# LOC100806107, Glucose-6-phosphate 1-dehydrogenase in Glycine max

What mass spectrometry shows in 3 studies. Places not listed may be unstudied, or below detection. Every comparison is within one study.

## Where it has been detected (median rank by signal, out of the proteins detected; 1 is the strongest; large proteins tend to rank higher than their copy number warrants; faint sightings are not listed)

- leaf | no. 2800 of 7200 (1 study)
- seed | no. 2400 of 3500 (1 study)
- alternative protein food | no. 2900 of 4300 (1 study)